**Homo sapiens TRIM59-IFT80 (Tripartite motif-containing protein 59) [H3BRJ5]**

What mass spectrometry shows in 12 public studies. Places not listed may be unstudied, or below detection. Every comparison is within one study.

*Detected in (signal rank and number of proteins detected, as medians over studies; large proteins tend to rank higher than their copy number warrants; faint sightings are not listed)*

proximal tubular epithelial cells: #2800 of 6400 (1 study)
kidney tubular epithelial cells: #4400 of 9200 (1 study)
embryoid bodies: #4600 of 9500 (1 study)
BT-20 cells: #4500 of 8100 (1 study)
iPSC-derived astrocytes (Homo sapiens with JC polyomavirus): #4400 of 7600 (1 study)
induced pluripotent stem cells: #5100 of 9600 (1 study)
ARPE-19 cells: #5200 of 8300 (1 study)
MCF7 cells: #5800 of 8600 (1 study)

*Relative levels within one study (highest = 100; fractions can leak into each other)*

soft tissue cancer cell lines 100, prostate cancer cell lines 98, kidney cancer cell lines 97, endometrium cancer cell lines 95, down to central nervous system cancer cell lines 27

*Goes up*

FAM134A/B/C, TEX264 and CCPG1 quintuple knockout vs wild type — day-12 induced neurons derived from human H9 embryonic stem cells — 1.3x (n=3)

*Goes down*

day 60 vs day 5 of maturation, wild type — human iPSC-derived cardiomyocytes — 2.7x (n=3)
5 uM brequinar (24 h) vs DMSO — human PaTu-8902 pancreatic cancer cells — 1.3x (n=3)

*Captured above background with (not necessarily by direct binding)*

GFP-WDR34 wild type pull-down vs GFP alone — GFP-trap pull-downs from human RPE1 WDR34-knockout cells stably expressing GFP-tagged proteins, after DSP cross-linking — 2.5x (n=3)